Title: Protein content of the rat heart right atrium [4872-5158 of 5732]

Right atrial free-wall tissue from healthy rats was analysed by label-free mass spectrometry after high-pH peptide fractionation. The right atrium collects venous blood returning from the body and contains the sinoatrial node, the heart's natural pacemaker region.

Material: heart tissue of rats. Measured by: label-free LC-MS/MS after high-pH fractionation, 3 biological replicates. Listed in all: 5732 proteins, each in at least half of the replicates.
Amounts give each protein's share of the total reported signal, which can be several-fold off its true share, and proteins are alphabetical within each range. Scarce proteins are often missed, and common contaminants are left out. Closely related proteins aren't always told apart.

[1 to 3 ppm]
- aminoadipate-semialdehyde dehydrogenase-phosphopantetheinyl transferase (Aasdhppt)
- ADAM metallopeptidase domain 9 (Adam9)
- ADAM metallopeptidase with thrombospondin type 1 motif, 1 (Adamts1)
- ADAMTS-like protein 4 (Adamtsl4)
- Adhesion G protein-coupled receptor F5 (Adgrf5)
- Activity-dependent neuroprotector homeobox protein (Adnp)
- axin interactor, dorsalization associated (Aida)
- A kinase (PRKA) anchor protein 8-like (Akap8l)
- aldehyde dehydrogenase 1 family, member A3 (Aldh1a3)
- UDP-N-acetylglucosamine transferase subunit ALG13 (Alg13)
- ALG5, dolichyl-phosphate beta-glucosyltransferase (Alg5)
- Arachidonate 5-lipoxygenase-activating protein (Alox5ap)
- amylase, alpha 1A (salivary) (Amy1a)
- angel homolog 2 (Drosophila) (Angel2)
- angiopoietin 1 (Angpt1)
- Ankyrin repeat domain-containing protein 46 (Ankrd46)
- adaptor-related protein complex 3, sigma 1 subunit (Ap3s1)
- aquarius intron-binding spliceosomal factor (Aqr)
- Rho guanine nucleotide exchange factor (GEF) 10 (Arhgef10)
- Rho guanine nucleotide exchange factor (GEF) 40 (Arhgef40)
- ADP-ribosylation factor-like protein 5A (Arl5a)
- ADP-ribosylation factor-like protein 6-interacting protein 6 (Arl6ip6)
- arylsulfatase A (Arsa)
- activating signal cointegrator 1 complex subunit 2 (Ascc2)
- Autophagy-related protein 9A (Atg9a)
- ATPase, class VI, type 11C (Atp11c)
- ATPase, class II, type 9A (Atp9a)
- Probable phospholipid-transporting ATPase IIB (Atp9b)
- apoptosis, caspase activation inhibitor (Aven)
- Advillin (Avil)
- Bcl2-like 1, pseudogene 1 (Bcl2l1-ps1)
- Bridging integrator 3 (Bin3)
- biogenesis of lysosomal organelles complex-1, subunit 2 (Bloc1s2)
- biorientation of chromosomes in cell division 1 (Bod1)
- loss of heterozygosity, 12, chromosomal region 1 (Borcs5)
- similar to RIKEN cDNA 2010012O05 (Borcs7)
- BRX1, biogenesis of ribosomes, homolog (S. cerevisiae) (Brix1)
- BTB (POZ) domain containing 1 (Btbd1)
- Protein BUD31 homolog (Bud31)
- C2 calcium-dependent domain containing 5 (C2cd5)
- caspase 1 (Casp1)
- Caspase-3 (Casp3)
- coiled-coil and C2 domain containing 1A (Cc2d1a)
- coiled-coil domain containing 167 (Ccdc167)
- coiled-coil domain containing 6 (Ccdc6)
- Monocyte differentiation antigen CD14 (Cd14)
- Cd5 molecule-like (Cd5l)
- cadherin 19, type 2 (Cdh19)
- cyclin-dependent kinase 11B (Cdk11b)
- cyclin-dependent kinase inhibitor 2C (p18, inhibits CDK4) (Cdkn2c)
- Choline/ethanolaminephosphotransferase 1 (Cept1)
- cell adhesion molecule L1-like (Chl1)
- chloride channel, voltage-sensitive 3 (Clcn3)
- chloride channel, voltage-sensitive 7 (Clcn7)
- C-type lectin domain family 14, member A (Clec14a)
- CCR4-NOT transcription complex, subunit 4 (Cnot4)
- CCR4-NOT transcription complex, subunit 7 (Cnot7)
- cytochrome c oxidase assembly factor 4 (Coa4)
- coenzyme Q2 4-hydroxybenzoate polyprenyltransferase (Coq2)
- copine II (Cpne2)
- cellular retinoic acid binding protein 2 (Crabp2)
- CTS telomere maintenance complex component 1 (Ctc1)
- cathepsin F (Ctsf)
- CTTNBP2 N-terminal like (Cttnbp2nl)
- cullin 9 (Cul9)
- cutC copper transporter (Cutc)
- cytochrome b-245, beta polypeptide (Cybb)
- Cytochrome b-245 chaperone 1 (Cybc1)
- cylindromatosis (turban tumor syndrome) (Cyld)
- Death-associated protein kinase 3 (Dapk3)
- debranching RNA lariats 1 (Dbr1)
- DEAD (Asp-Glu-Ala-Asp) box polypeptide 20 (Ddx20)
- Peroxisomal 2,4-dienoyl-CoA reductase [(3E)-enoyl-CoA-producing] (Decr2)
- Dihydrofolate reductase (Dhfr)
- dehydrogenase/reductase (SDR family) X-linked (Dhrsx)
- DEAH (Asp-Glu-Ala-His) box polypeptide 38 (Dhx38)
- death inducer-obliterator 1 (Dido1)
- Dmx-like 2 (Dmxl2)
- DnaJ (Hsp40) homolog, subfamily C, member 15 (Dnajc15)
- deoxyribonuclease 1-like 1 (Dnase1l1)
- dynamin binding protein (Dnmbp)
- 2-(3-amino-3-carboxypropyl)histidine synthase subunit 2 (Dph2)
- dolichol-phosphate mannosyltransferase subunit 3-like (Dpm3)
- enhancer of mRNA decapping 3 (Edc3)
- eukaryotic translation initiation factor 3, subunit K (Eif3k)
- ankyrin repeat and KH domain containing 1 (Eif4ebp3)
- Uncharacterized protein (ENSRNOG00000002198)
- rCG54286-like (ENSRNOG00000020628)
- protein disulfide-isomerase A5-like (ENSRNOG00000046127)
- similar to hypothetical protein FLJ38663 (ENSRNOG00000050518)
- MORF4 family-associated protein 1 (ENSRNOG00000051317)
- exosome component 6 (Exosc6)
- exosome component 7 (Exosc7)
- family with sequence similarity 171, member A1 (Fam171a1)
- family with sequence similarity 213, member B (Fam213b)
- fatty acyl CoA reductase 1 (Far1)
- F-box and WD repeat domain containing 11 (Fbxw11)
- fer (fps/fes related) tyrosine kinase (Fer)
- FYVE, RhoGEF and PH domain containing 1 (Fgd1)
- formin homology 2 domain containing 1 (Fhod1)
- fibronectin type III domain containing 3a (Fndc3a)
- fucokinase (Fuk)
- fucosyltransferase 8 (alpha (1,6) fucosyltransferase) (Fut8)
- Growth arrest-specific protein 6 (Gas6)
- gamma-glutamylamine cyclotransferase (Ggact)
- galactosidase, alpha (Gla)
- guanine nucleotide binding protein-like 3 (nucleolar)-like (Gnl3l)
- hypothetical protein LOC100233176 (Gon7)
- G patch domain and KOW motifs (Gpkow)
- growth factor receptor bound protein 10 (Grb10)
- glutamate receptor, ionotropic, AMPA 3 (Gria3)
- glucuronidase, beta (Gusb)
- H2A histone family, member Y2 (H2afy2)
- HEAT repeat containing 5B (Heatr5b)
- Hephaestin (Heph)
- Protein Hikeshi (Hikeshi)
- high mobility group nucleosomal binding domain 3 (Hmgn3)
- homer homolog 2 (Drosophila) (Homer2)
- intercellular adhesion molecule 1 (Icam1)
- Interleukin-33 (Il33)
- IMP1 inner mitochondrial membrane peptidase-like (S. cerevisiae) (Immp1l)
- asunder, spermatogenesis regulator (Ints13)
- integrator complex subunit 3 (Ints3)
- integrator complex subunit 7 (Ints7)
- importin 11 (Ipo11)
- IQ motif containing B1 (Iqcb1)
- interleukin-1 receptor-associated kinase 1 (Irak1)
- integrin alpha FG-GAP repeat containing 2 (Itfg2)
- Protein IWS1 homolog (Iws1)
- Immunoglobulin joining chain (Jchain)
- junction-mediating and regulatory protein (Jmy)
- junctophilin 1 (Jph1)
- ATP-sensitive inward rectifier potassium channel 11 (Kcnj11)
- kinesin family member 3a (Kif3a)
- kelch-like family member 9 (Klhl9)
- lymphocyte cytosolic protein 2 (Lcp2)
- LEM domain containing 3 (Lemd3)
- LETM1 domain containing 1 (Letmd1)
- LIX1-like protein (Lix1l)
- lemur tyrosine kinase 2 (Lmtk2)
- leucine-rich repeats and calponin homology (CH) domain containing 4 (Lrch4)
- leucine rich repeat containing 58 (Lrrc58)
- leucine rich repeat containing 8 family, member C (Lrrc8c)
- LysM and putative peptidoglycan-binding domain-containing protein 3 (Lysmd3)
- MAD2 mitotic arrest deficient-like 1 (yeast) (Mad2l1)
- macrophage erythroblast attacher (Maea)
- mannosidase, alpha, class 1A, member 1 (Man1a1)
- mannosidase, alpha, class 2B, member 1 (Man2b1)
- mannosidase, beta A, lysosomal (Manba)
- mitogen-activated protein kinase kinase kinase kinase 4 (Map4k4)
- family with sequence similarity 195, member A (Mcrip2)
- methylphosphate capping enzyme (Mepce)
- methyltransferase-like 3 (Mettl3)
- similar to RIKEN cDNA 2610301B20 (MGC94199)
- mindbomb E3 ubiquitin protein ligase 2 (Mib2)
- [F-actin]-monooxygenase MICAL1 (Mical1)
- mitochondrial calcium uptake family, member 3 (Micu3)
- muskelin 1, intracellular mediator containing kelch motifs (Mkln1)
- mixed lineage kinase domain-like (Mlkl)
- 72 kDa type IV collagenase (Mmp2)
- membrane protein, palmitoylated 5 (MAGUK p55 subfamily member 5) (Mpp5)
- mitochondrial ribosomal protein L54 (Mrpl54)
- mutS homolog 2 (Msh2)
- macrophage stimulating 1 receptor (c-met-related tyrosine kinase) (Mst1r)
- Bifunctional methylenetetrahydrofolate dehydrogenase/cyclohydrolase 2, mitochondrial (Mthfd2l)
- myotubularin related protein 1 (Mtmr1)
- mitochondrial tRNA translation optimization 1 (Mto1)
- matrix-remodelling associated 7 (Mxra7)
- myosin IXb (Myo9b)
- N-alpha-acetyltransferase 11 (Naa11)
- Nuclear transcription factor Y subunit gamma (Nfyc)
- NOP10 ribonucleoprotein (Nop10)
- Niemann-Pick disease, type C1 (Npc1)
- Protein N-terminal glutamine amidohydrolase (Ntaq1)
- N-terminal Xaa-Pro-Lys N-methyltransferase 1 (Ntmt1)
- netrin 1 (Ntn1)
- nudix (nucleoside diphosphate linked moiety X)-type motif 14 (Nudt14)
- Numb-like protein (Numbl)
- nuclear RNA export factor 1 (Nxf1)
- oxysterol binding protein 2 (Osbp2)
- OTU deubiquitinase, ubiquitin aldehyde binding 2 (Otub2)
- P2X purinoceptor 5 (P2rx5)
- prolyl 4-hydroxylase, transmembrane (P4htm)
- presenilin associated, rhomboid-like (Parl)
- poly (ADP-ribose) polymerase family, member 10 (Parp10)
- pre-B-cell leukemia homeobox 1 (Pbx1)
- protein-L-isoaspartate (D-aspartate) O-methyltransferase domain containing 2 (Pcmtd2)
- proprotein convertase subtilisin/kexin type 6 (Pcsk6)
- Phosducin-like protein (Pdcl)
- pseudopodium-enriched atypical kinase 1 (Peak1)
- 6-phosphofructo-2-kinase/fructose-2,6-bisphosphatase 2 (Pfkfb2)
- PIH1 domain containing 1 (Pih1d1)
- phosphatidylinositol-4-phosphate 3-kinase, catalytic subunit type 2 beta (Pik3c2b)
- Phosphatidylinositol 5-phosphate 4-kinase type-2 alpha (Pip4k2a)
- Membrane-associated phosphatidylinositol transfer protein 1 (Pitpnm1)
- phosphatidylinositol transfer protein, membrane-associated 2 (Pitpnm2)
- phospholipase A2, group VI (cytosolic, calcium-independent) (Pla2g6)
- pleckstrin homology domain containing, family A (phosphoinositide binding specific) member 1 (Plekha1)
- plexin A1 (Plxna1)
- protein phosphatase 4, regulatory subunit 1 (Ppp4r1)
- protein C (Proc)
- pre-mRNA processing factor 38A (Prpf38a)
- pre-mRNA processing factor 39 (Prpf39)
- Presenilin-1 (Psen1)
- proteasome (prosome, macropain) assembly chaperone 1 (Psmg1)
- Phosphatidylserine synthase 2 (Ptdss2)
- pumilio RNA-binding family member 2 (Pum2)
- Rap guanine nucleotide exchange factor (GEF) 1 (Rapgef1)
- Rap guanine nucleotide exchange factor (GEF) 2 (Rapgef2)
- ribosome binding factor A (Rbfa)
- receptor accessory protein 3 (Reep3)
- Reticulophagy regulator 1 (Retreg1)
- similar to Ab2-095 (RGD1309079)
- MKL/myocardin-like 2 (RGD1560833)
- similar to OTTHUMP00000046255 (RGD1562037)
- TBC1 domain family, member 8B (with GRAM domain) (RGD1563084)
- required for meiotic nuclear division 5 homolog A (S. cerevisiae) (Rmnd5a)
- ribonuclease L (2,5-oligoisoadenylate synthetase-dependent) (Rnasel)
- ring finger protein 40, E3 ubiquitin protein ligase (Rnf40)
- Protein rogdi homolog (Rogdi)
- ribosomal protein S6 kinase, polypeptide 4 (Rps6ka4)
- RT1 class II, locus Da (RT1-Da)
- relaxin/insulin-like family peptide receptor 1 (Rxfp1)
- sterile alpha motif domain containing 4A (Samd4a)
- SAM and SH3 domain containing 1 (Sash1)
- SR-related CTD-associated factor 1 (Scaf1)
- schwannomin interacting protein 1 (Schip1)
- Secernin-1 (Scrn1)
- hypothetical protein LOC685888 (Sdhaf4)
- sestrin 1 (Sesn1)
- SEC14 and spectrin domains 1 (Sestd1)
- N-sulfoglucosamine sulfohydrolase (Sgsh)
- SHC (Src homology 2 domain containing) transforming protein 1 (Shc1)
- Leucine-rich repeat protein SHOC-2 (Shoc2)
- solute carrier family 25 (mitochondrial oxoadipate carrier), member 21 (Slc25a21)
- solute carrier family 25, member 45 (Slc25a45)
- Solute carrier family 2, facilitated glucose transporter member 1 (Slc2a1)
- Sodium-coupled neutral amino acid symporter 1 (Slc38a1)
- Large neutral amino acids transporter small subunit 1 (Slc7a5)
- solute carrier family 9, subfamily A (NHE8, cation proton antiporter 8), member 8 (Slc9a8)
- solute carrier organic anion transporter family, member 3a1 (Slco3a1)
- SWI/SNF related, matrix associated, actin dependent regulator of chromatin, subfamily d, member 2 (Smarcd2)
- Synaptosomal-associated protein 25 (Snap25)
- sperm antigen with calponin homology and coiled-coil domains 1 (Specc1)
- sparc/osteonectin, cwcv and kazal-like domains proteoglycan (testican) 2 (Spock2)
- Serine palmitoyltransferase 1 (Sptlc1)
- serine palmitoyltransferase, long chain base subunit 2 (Sptlc2)
- SLIT-ROBO Rho GTPase activating protein 2 (Srgap2)
- structure specific recognition protein 1 (Ssrp1)
- ST3 beta-galactoside alpha-2,3-sialyltransferase 6 (St3gal6)
- stromal antigen 1 (Stag1)
- signal transducer and activator of transcription 5A (Stat5a)
- serine/threonine kinase 25 (Stk25)
- Syntaxin-binding protein 5 (Stxbp5)
- SWI5 recombination repair homolog (yeast) (Swi5)
- SYF2 pre-mRNA-splicing factor (Syf2)
- synaptotagmin-like 4 (Sytl4)
- TAF15 RNA polymerase II, TATA box binding protein (TBP)-associated factor (Taf15)
- TAO kinase 2 (Taok2)
- TBC1 domain family, member 24 (Tbc1d24)
- TBC1 domain family, member 2B (Tbc1d2b)
- Tbx20
- protein FAM115C-like (Tcaf2)
- THO complex 7 homolog (Drosophila) (Thoc7)
- transmembrane emp24 domain containing 8 (Tmed8)
- Transmembrane protein 163 (Tmem163)
- transmembrane protein 88 (Tmem88)
- transmembrane and ubiquitin-like domain containing 1 (Tmub1)
- torsin family 1, member B (Tor1b)
- Torsin-3A (Tor3a)
- tRNA methyltransferase 2 homolog A (S. cerevisiae) (Trmt2a)
- TSC22 domain family, member 2 (Tsc22d2)
- myotilin-like (Ttid)
- thioredoxin-like 4 (Txnl4a)
- ubiquitin-conjugating enzyme E2G 2 (Ube2g2)
- UHRF1 binding protein 1 (Uhrf1bp1)
- UPF3 regulator of nonsense transcripts homolog B (yeast) (Upf3b)
- vitamin K epoxide reductase complex, subunit 1-like 1 (Vkorc1l1)
- WD repeat domain 18 (Wdr18)
- WD repeat-containing protein 91 (Wdr91)
- xylulokinase homolog (H. influenzae) (Xylb)
- yippee-like 5 (Drosophila) (Ypel5)
- YY1 transcription factor (Yy1)
- AN1-type zinc finger protein 2B (Zfand2b)
- AN1-type zinc finger protein 6 (Zfand6)
- zinc finger protein 37 (Zfp37)
- zinc finger, FYVE domain containing 1 (Zfyve1)